== Drosophila melanogaster Ankyrin repeat and KH domain-containing protein mask (mask) [Q9VCA8] ==

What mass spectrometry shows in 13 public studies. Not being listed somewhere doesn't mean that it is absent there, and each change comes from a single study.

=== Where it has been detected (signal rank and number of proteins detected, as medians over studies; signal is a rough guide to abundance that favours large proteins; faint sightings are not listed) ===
S2R+ cells | rank 550 of 4200 (1 study)
testis | rank 1200 of 5700 (1 study)
preblastoderm embryo extract | rank 1100 of 2500 (1 study)
embryo | rank 1100 of 1600 (1 study)
head | rank 2400 of 5800 (2 studies, 1100 to 3800)
prepupa | rank 3000 of 6900 (1 study)
whole body | rank 3000 of 4900 (2 studies, 1800 to 4100)
larva | rank 3100 of 5000 (1 study)

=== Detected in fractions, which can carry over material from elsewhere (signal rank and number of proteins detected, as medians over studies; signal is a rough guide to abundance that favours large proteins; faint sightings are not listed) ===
ovarian somatic cells, chromatin | rank 89 of 690 (1 study)
S2 cells, lipid droplets | rank 710 of 4100 (1 study)
L2-4 cells, final pellet | rank 710 of 3300 (1 study)
Kc167 cells, nucleus | rank 830 of 3600 (1 study)

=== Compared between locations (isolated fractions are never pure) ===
Drosophila melanogaster; jump muscle vs flight muscle: 1.4x higher (n=2)